Hnrnpm – Heterogeneous nuclear ribonucleoprotein M, Mus musculus [Q9D0E1] (entries 1 to 286 of 573)

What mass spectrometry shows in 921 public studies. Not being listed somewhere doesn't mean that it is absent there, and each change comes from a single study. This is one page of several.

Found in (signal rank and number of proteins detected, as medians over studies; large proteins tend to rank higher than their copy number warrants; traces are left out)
- neocortex  rank 20 of 5100 (1 study)
- Th2 cells  rank 26 of 7200 (2 studies, 11 to 41)
- somites  rank 31 of 7500 (1 study)
- spleen B cells  rank 28 of 5900 (2 studies, 25 to 32)
- anterior presomitic mesoderm  rank 37 of 7500 (1 study)
- lymph node T cells  rank 38 of 7000 (1 study)
- posterior presomitic mesoderm  rank 40 of 7400 (1 study)
- activated CD4+ T cells  rank 32 of 4600 (2 studies, 28 to 37)
- activated B cells  rank 43 of 7800 (2 studies, 20 to 66)
- spermatocytes  rank 42 of 7000 (1 study)
- head  rank 41 of 5800 (1 study)
- T cells  rank 41 of 5100 (4 studies, 26 to 230)
- Th17 cells  rank 40 of 4600 (2 studies, 16 to 64)
- round spermatids  rank 47 of 6100 (2 studies, 16 to 78)
- naive CD4+ T cells  rank 36 of 3500 (4 studies, 13 to 58)
- preMegE bone marrow progenitors  rank 40 of 4200 (1 study)
- induced regulatory T cells  rank 40 of 3800 (1 study)
- fibroblasts  rank 55 of 6400 (2 studies, 52 to 58)
- LLC cells  rank 53 of 5500 (1 study)
- lung tumor  rank 52 of 5000 (2 studies, 41 to 64)
- CD4+ T cells  rank 58 of 6100 (9 studies, middle half 55 to 220)
- B cells  rank 58 of 6000 (3 studies, 43 to 150)
- EpH4 cells  rank 32 of 1800 (1 study)
- kidney medullary cells  rank 51 of 4200 (1 study)
- E0771 cells  rank 62 of 6000 (1 study)
- alveolar type 2 cells  rank 49 of 3700 (1 study)
- mIMCD-3 cells  rank 57 of 5100 (2 studies, 41 to 73)
- spermatogonia  rank 62 of 5900 (2 studies, 54 to 71)
- blood progenitor cells  rank 76 of 8300 (1 study)
- activated splenocytes  rank 61 of 5000 (1 study)
- bone marrow pro/pre-B cells  rank 57 of 4200 (1 study)
- embryo head  rank 77 of 7400 (1 study)
- blood basophils  rank 55 of 3700 (1 study)
- lineage-negative bone marrow cells  rank 60 of 4000 (1 study)
- bone marrow monocytes  rank 61 of 4100 (1 study)
- spinal cord stem cell cultures  rank 68 of 4900 (1 study)
- ovary  rank 86 of 6900 (2 studies, 75 to 98)
- preCFU-E bone marrow progenitors  rank 70 of 4400 (1 study)
- tail tendon  rank 52 of 2300 (1 study)
- hepatoma cells  rank 100 of 8600 (1 study)
- liver sinusoidal endothelial cells  rank 89 of 6500 (1 study)
- cytotoxic T cells  rank 91 of 6600 (5 studies, 82 to 130)
- Ba/F3 cells  rank 79 of 4900 (3 studies, 54 to 150)
- inhibitory forebrain neurons  rank 70 of 3800 (1 study)
- gastruloids  rank 81 of 5000 (1 study)
- skin fibroblasts  rank 85 of 5400 (1 study)
- retinal progenitor cells  rank 81 of 4700 (1 study)
- cortical neurons (Mus musculus with West Nile virus)  rank 82 of 4800 (1 study)
- neural stem cells  rank 70 of 3600 (4 studies, 49 to 230)
- spleen T cells  rank 70 of 3300 (1 study)
- B16 cells  rank 93 of 5600 (1 study)
- muscle satellite cells  rank 66 of 2700 (1 study)
- hematopoietic stem cells  rank 50 of 1500 (3 studies, 8 to 60)
- neural progenitor cells  rank 62 of 2400 (3 studies, 44 to 120)
- cortical neurons  rank 90 of 4900 (9 studies, middle half 67 to 260)
- Y1 cells  rank 76 of 3400 (1 study)
- AML cells  rank 98 of 5600 (1 study)
- LM3 cells  rank 100 of 5800 (1 study)
- glomeruli  rank 130 of 9700 (1 study)
- intestinal villus  rank 43 of 1000 (1 study)
- bEnd.3 cells  rank 100 of 5300 (2 studies, 71 to 130)
- fetal liver HSPCs  rank 87 of 3800 (1 study)
- colon epithelium (Mus musculus with Citrobacter rodentium)  rank 120 of 6300 (1 study)
- Hoxb8-FL cells  rank 74 of 2600 (1 study)
- CD8+ T cells  rank 120 of 6500 (15 studies, middle half 50 to 160)
- intestinal crypt (Paneth cell-enriched)  rank 46 of 1000 (1 study)
- spinal cord neural stem cells  rank 110 of 5400 (1 study)
- dendritic cells  rank 35 of 560 (1 study)
- spleen  rank 120 of 6100 (13 studies, middle half 100 to 180)
- hepatocellular carcinoma tumor  rank 50 of 1100 (1 study)
- cortical GFP-negative cells  rank 95 of 3900 (2 studies, 89 to 100)
- B16-F10 cells  rank 130 of 7400 (1 study)
- trachea  rank 55 of 1300 (1 study)
- CLU177 cells  rank 99 of 4100 (1 study)
- dorsal root ganglion macrophages  rank 67 of 1900 (1 study)
- cortical thymic epithelial cells  rank 85 of 2900 (1 study)
- T-cell blasts  rank 100 of 4100 (1 study)
- forebrain excitatory neurons  rank 110 of 4700 (1 study)
- astrocytes  rank 140 of 6800 (2 studies, 78 to 200)
- sublingual gland  rank 100 of 3900 (1 study)
- glomerular endothelial cells  rank 110 of 4000 (1 study)
- KP-1 cells  rank 100 of 3600 (1 study)
- NIH-3T3 cells  rank 120 of 4600 (8 studies, middle half 73 to 200)
- lung tumor-derived cells  rank 74 of 1800 (1 study)
- iKras PDAC cells  rank 120 of 5100 (1 study)
- primary myoblasts  rank 130 of 5000 (2 studies, 51 to 210)
- pre-B cells  rank 100 of 3000 (2 studies, 97 to 110)
- splenic CD4+ T cells  rank 77 of 1700 (1 study)
- proximal colon  rank 150 of 5900 (1 study)
- macrophages  rank 140 of 5500 (2 studies, 140 to 150)
- distal colon  rank 150 of 6000 (1 study)
- marginal zone B cells  rank 140 of 4900 (1 study)
- osteoclasts  rank 110 of 3400 (1 study)
- splenic marginal zone B cells  rank 140 of 4900 (1 study)
- intestinal organoids  rank 130 of 4600 (3 studies, 77 to 370)
- leukemia stem cells  rank 160 of 6100 (2 studies, 130 to 180)
- MutuDC cells  rank 160 of 6400 (1 study)
- colon crypt stem cells  rank 81 of 1600 (1 study)
- thymus  rank 180 of 7800 (3 studies, 160 to 180)
- reprogrammed hepatocytes  rank 130 of 3800 (1 study)
- naive CD8+ T cells  rank 140 of 4700 (2 studies, 27 to 260)
- BMA3.1A7 cells  rank 160 of 5500 (1 study)
- Neuro-2a cells  rank 150 of 5200 (4 studies, 46 to 240)
- monocytic MDSCs  rank 91 of 1900 (1 study)
- pluripotent stem cells  rank 180 of 7000 (1 study)
- embryonic stem cells  rank 150 of 4900 (26 studies, middle half 90 to 250)
- TtT/GF cells  rank 96 of 2000 (1 study)
- hematopoietic progenitor cells  rank 180 of 6600 (1 study)
- mini-oocytes  rank 180 of 6000 (1 study)
- NCU10K cells  rank 140 of 3600 (1 study)
- MEF cells  rank 160 of 5100 (1 study)
- microglia  rank 170 of 5600 (10 studies, middle half 120 to 290)
- bone marrow neutrophils  rank 140 of 3700 (4 studies, 76 to 170)
- CGR8 cells  rank 180 of 6000 (1 study)
- pancreatic beta cells  rank 120 of 2700 (2 studies, 39 to 200)
- muscle stem cells  rank 180 of 5900 (2 studies, 140 to 220)
- dentate gyrus granule cell layer  rank 140 of 3700 (1 study)
- RIL-175 cells  rank 100 of 1900 (1 study)
- lung adenocarcinoma cells  rank 170 of 5500 (1 study)
- IMG microglial cells  rank 210 of 7700 (2 studies, 190 to 230)
- pancreatic epithelial cells  rank 180 of 5400 (1 study)
- ML-1 cells  rank 200 of 7000 (1 study)
- pancreatic cancer organoids  rank 170 of 5100 (1 study)
- RAW264.7 cells  rank 150 of 3800 (6 studies, 93 to 260)
- MH22a cells  rank 190 of 6300 (1 study)
- testis  rank 180 of 5200 (9 studies, middle half 83 to 270)
- Renca cells  rank 75 of 920 (1 study)
- retina  rank 140 of 3000 (16 studies, middle half 63 to 240)
- neural retina  rank 200 of 6200 (2 studies, 180 to 220)
- liver endothelial cells  rank 160 of 4100 (1 study)
- embryonic fibroblasts  rank 170 of 4800 (26 studies, middle half 130 to 310)
- podocytes  rank 190 of 5500 (2 studies, 92 to 280)
- natural killer cells  rank 170 of 4600 (2 studies, 110 to 230)
- gastric epithelial cells  rank 170 of 4400 (1 study)
- colon epithelial cells  rank 180 of 4700 (5 studies, 150 to 300)
- kidney glomerulus  rank 240 of 8800 (1 study)
- γδT17 cells  rank 210 of 6100 (1 study)
- pulmonary artery smooth muscle cells  rank 120 of 2200 (1 study)
- C2C12 cells  rank 210 of 6100 (2 studies, 200 to 220)
- cortical projection neurons  rank 100 of 1400 (1 study)
- MIN6 cells  rank 200 of 5600 (2 studies, 160 to 250)
- Pfa1 embryonic fibroblasts  rank 120 of 1900 (1 study)
- peritoneal exudate cells  rank 190 of 4700 (1 study)
- intestinal smooth muscle  rank 86 of 960 (1 study)
- glomerulus  rank 180 of 4200 (5 studies, 140 to 580)
- cardiac endothelial cells  rank 130 of 2100 (1 study)
- immortalized macrophages  rank 170 of 3400 (2 studies, 160 to 180)
- lymph node fibroblastic reticular cells  rank 150 of 2800 (1 study)
- Hoxb8 progenitor cells  rank 200 of 4800 (1 study)
- BV-2 cells  rank 230 of 6000 (5 studies, 130 to 460)
- large intestine  rank 250 of 7300 (1 study)
- alveolar macrophages  rank 190 of 4000 (1 study)
- peritoneal mast cells  rank 210 of 4700 (1 study)
- neuroblastoma tumor  rank 270 of 8200 (2 studies, 190 to 360)
- mammary tumor cells  rank 160 of 2800 (2 studies, 130 to 190)
- PMJ2-R cells  rank 59 of 370 (1 study)
- LSK hematopoietic stem and progenitor cells  rank 120 of 1500 (1 study)
- mesangial cells  rank 180 of 3500 (1 study)
- lung fibroblasts  rank 260 of 7100 (1 study)
- immortalized bone marrow-derived macrophages  rank 210 of 4400 (5 studies, 180 to 250)
- embryonic cerebral cortex  rank 250 of 6200 (2 studies, 210 to 290)
- intestinal epithelial cells  rank 280 of 7300 (1 study)
- blastocyst  rank 220 of 4200 (5 studies, 190 to 370)
- colon (Mus musculus with Citrobacter rodentium)  rank 230 of 4700 (1 study)
- RAW264.7 cells (Mus musculus with Streptococcus suis)  rank 180 of 2800 (1 study)
- NSC-34 cells  rank 270 of 6300 (1 study)
- lens  rank 190 of 3100 (2 studies, 170 to 210)
- forearm bone  rank 270 of 6400 (1 study)
- AML12 cells  rank 220 of 4100 (3 studies, 57 to 320)
- MC3T3 cells  rank 76 of 480 (1 study)
- CT26 cells  rank 160 of 2100 (1 study)
- Paneth cells (Mus musculus with Salmonella enterica)  rank 240 of 4600 (1 study)
- N9 microglia  rank 280 of 6300 (1 study)
- lung endothelial cells  rank 110 of 900 (1 study)
- forepaw  rank 210 of 3500 (1 study)
- Paneth cells  rank 240 of 4600 (1 study)
- cardiac outflow tract  rank 280 of 6200 (1 study)
- mast cells  rank 290 of 6600 (1 study)
- periodontal ligament  rank 81 of 500 (1 study)
- pelvis  rank 280 of 6100 (1 study)
- colon absorptive progenitor cells  rank 150 of 1600 (1 study)
- colon tuft cells  rank 100 of 830 (1 study)
- rod photoreceptors  rank 120 of 1100 (1 study)
- heart endothelial cells  rank 110 of 820 (1 study)
- Pfa1 cells  rank 240 of 4100 (1 study)
- J774A.1 cells  rank 210 of 3200 (2 studies, 150 to 280)
- blood myeloid cells  rank 290 of 6000 (1 study)
- tenocytes  rank 300 of 6200 (1 study)
- bone marrow myeloid cells  rank 66 of 300 (1 study)
- cone photoreceptors  rank 130 of 1100 (1 study)
- lung neutrophils  rank 250 of 4000 (2 studies, 160 to 330)
- intestinal crypts  rank 240 of 3800 (2 studies, 200 to 290)
- submandibular gland  rank 250 of 3900 (1 study)
- activated T cells  rank 190 of 2300 (1 study)
- Hoxb8-derived neutrophils  rank 250 of 3900 (1 study)
- colon secretory progenitor cells  rank 140 of 1100 (1 study)
- diaphragm  rank 320 of 6100 (1 study)
- pancreatic islets  rank 310 of 5500 (7 studies, 73 to 610)
- hippocampal neurons  rank 360 of 7300 (2 studies, 260 to 450)
- femur  rank 260 of 3700 (2 studies, 250 to 260)
- type II pneumocytes  rank 170 of 1600 (1 study)
- lung  rank 300 of 5000 (22 studies, middle half 230 to 380)
- cochlea  rank 150 of 1300 (1 study)
- spinal cord macrophages  rank 380 of 8400 (1 study)
- back skin  rank 250 of 3600 (1 study)
- small cell lung cancer cells  rank 320 of 5700 (1 study)
- bone marrow  rank 220 of 2600 (5 studies, 130 to 340)
- stomach  rank 380 of 7700 (3 studies, 240 to 440)
- kidney abscess (Mus musculus with Staphylococcus aureus)  rank 200 of 2100 (1 study)
- cecum  rank 290 of 4200 (1 study)
- calvarial osteoblasts  rank 310 of 4800 (1 study)
- abscess interface (Mus musculus with Staphylococcus aureus)  rank 210 of 2200 (1 study)
- embryonic heart ventricle  rank 100 of 500 (1 study)
- cortical cultures  rank 240 of 2700 (2 studies, 43 to 440)
- cortical astrocytes  rank 290 of 3900 (2 studies, 270 to 310)
- bone marrow-derived macrophages  rank 280 of 3600 (13 studies, middle half 220 to 320)
- calvaria  rank 320 of 4600 (1 study)
- Hoxb8-derived macrophages  rank 350 of 5100 (2 studies, 330 to 370)
- MPC3 cells  rank 250 of 2500 (1 study)
- intestine  rank 390 of 6000 (4 studies, 230 to 1100)
- colon  rank 290 of 3300 (12 studies, middle half 200 to 360)
- prefrontal cortex  rank 390 of 5600 (4 studies, 270 to 680)
- cultured microglia  rank 450 of 7000 (1 study)
- colonic mucus  rank 210 of 1500 (1 study)
- Hepa 1-6 cells  rank 420 of 6100 (2 studies, 260 to 580)
- hippocampal CA pyramidal cell layer  rank 330 of 3800 (1 study)
- brain endothelial cells  rank 300 of 3100 (7 studies, 120 to 640)
- 3T3-L1 adipocytes  rank 300 of 3000 (1 study)
- paw skin  rank 460 of 6900 (2 studies, 450 to 470)
- cecal submucosal edema  rank 250 of 2100 (1 study)
- mixed forebrain culture  rank 320 of 3300 (1 study)
- preosteoclasts  rank 420 of 5600 (1 study)
- small intestine epithelium  rank 370 of 4200 (2 studies, 180 to 570)
- bone marrow inflammatory monocytes  rank 470 of 6700 (1 study)
- jejunum  rank 400 of 4500 (4 studies, 230 to 480)
- pancreatic cancer cells  rank 500 of 7100 (1 study)
- pericytes  rank 420 of 5000 (1 study)
- skin  rank 300 of 2600 (4 studies, 200 to 460)
- aortic root  rank 300 of 2400 (1 study)
- KPK cells  rank 370 of 3700 (1 study)
- gonadal adipose tissue  rank 490 of 6400 (1 study)
- ileum  rank 240 of 1600 (3 studies, 120 to 560)
- peritoneal macrophages  rank 510 of 6800 (1 study)
- primary neurons  rank 440 of 5000 (2 studies, 390 to 500)
- granulosa cells  rank 360 of 3200 (1 study)
- bone marrow stromal cells  rank 180 of 800 (1 study)
- muscle  rank 380 of 3500 (2 studies, 350 to 410)
- splenic red pulp macrophages  rank 540 of 6400 (1 study)
- forebrain  rank 470 of 4700 (2 studies, 280 to 650)
- hepatocytes  rank 430 of 3900 (5 studies, 240 to 1100)
- dorsal root ganglion  rank 610 of 7900 (3 studies, 450 to 720)
- skeletal muscle endothelial cells  rank 200 of 810 (1 study)
- colon enterocytes  rank 270 of 1500 (1 study)
- cortical cultures (Mus musculus with Human alphaherpesvirus 1)  rank 450 of 4100 (1 study)
- olfactory bulb  rank 440 of 3600 (3 studies, 88 to 480)
- cerebellum  rank 440 of 3500 (12 studies, middle half 350 to 620)
- myeloid-derived suppressor cells  rank 140 of 340 (1 study)
- cancer-associated fibroblasts  rank 560 of 5500 (1 study)
- kidney  rank 540 of 5100 (26 studies, middle half 360 to 880)
- C2C12 myotubes  rank 470 of 3700 (4 studies, 210 to 720)
- ileum (Mus musculus with Schistosoma mansoni)  rank 250 of 1100 (1 study)
- kidney (Mus musculus with Mouse kidney parvovirus)  rank 360 of 2100 (1 study)
- nucleus pulposus  rank 520 of 4300 (1 study)
- thalamus  rank 570 of 5200 (2 studies, 230 to 910)
- intestinal dendritic cells  rank 200 of 580 (1 study)
- left atrium  rank 600 of 5300 (2 studies, 510 to 680)
- cerebral cortex  rank 560 of 4400 (16 studies, middle half 420 to 780)
- circle of Willis  rank 540 of 4000 (1 study)
- epididymal white adipose tissue  rank 600 of 4800 (5 studies, 190 to 1100)
- adipose tissue  rank 700 of 6500 (1 study)
- right atrium  rank 640 of 5500 (2 studies, 580 to 710)
- visceral adipose tissue  rank 690 of 6300 (2 studies, 660 to 720)
- thoracic aorta  rank 790 of 7900 (1 study)
- frontal cortex  rank 650 of 5400 (2 studies, 600 to 700)
- small intestine  rank 700 of 6000 (2 studies, 420 to 970)
- bone marrow-derived dendritic cells  rank 480 of 2900 (2 studies, 340 to 630)
- kidney tubules  rank 700 of 6100 (2 studies, 550 to 860)
- brain  rank 620 of 4700 (46 studies, middle half 370 to 790)
- primary hepatocytes  rank 650 of 4900 (2 studies, 520 to 780)
- GT1-7 cells  rank 570 of 3700 (1 study)
- prostate  rank 520 of 3100 (2 studies, 480 to 570)
- subcutaneous white adipose tissue  rank 750 of 6100 (3 studies, 450 to 810)
- gonadal white adipocytes  rank 850 of 7600 (1 study)
- aortic arch  rank 430 of 1900 (2 studies, 390 to 470)
- cultured hippocampal neurons  rank 650 of 4400 (1 study)
- striatum  rank 690 of 4900 (10 studies, middle half 490 to 790)